**metl-1 tRNA (guanine-N(7)-)-methyltransferase, Caenorhabditis elegans**

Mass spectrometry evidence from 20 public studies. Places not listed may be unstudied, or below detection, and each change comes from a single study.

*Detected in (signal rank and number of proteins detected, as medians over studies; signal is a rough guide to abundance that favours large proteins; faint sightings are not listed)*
- L4 larva: #1900 of 6000 (1 study)
- embryo: #1200 of 1900 (1 study)
- whole animal: #2000 of 5500 (2 studies, 1800 to 2300)
- young adult: #2100 of 5200 (2 studies, 2000 to 2200)
- larva: #1700 of 3300 (1 study)
- dauer larva: #1800 of 3100 (1 study)
- whole body: #2400 of 5100 (7 studies, 840 to 3100)
- whole organism: #2100 of 3800 (3 studies, 1600 to 2200)
- gravid adult: #2300 of 3400 (1 study)

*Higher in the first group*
- adult day 10 vs adult day 5 — single whole adult Caenorhabditis elegans worms — 2× (n=10)
- day 6 vs day 0, wild type — insoluble protein aggregates from Caenorhabditis elegans — 1.9× (n=3)
- added Sip1 vs no added chaperone — insoluble fraction of lysate from non-synchronized hsp-17 deletion Caenorhabditis elegans heated at 37 °C — 5× (n=4)
- day 15 vs day 1 of adulthood, wild type — whole adult C. elegans worms — 2.1× (n=4)
- 200 µg/mL silica nanoparticles vs water mock control — whole 4-day-old adult Caenorhabditis elegans EG1285 unc-47p::GFP GABAergic reporter worms — 1.7× (n=6)

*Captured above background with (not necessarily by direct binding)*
- GCN-1 pull-down vs N2 control — GFP-Trap pull-downs from Caenorhabditis elegans — quantified only in GCN-1 IP (n=3)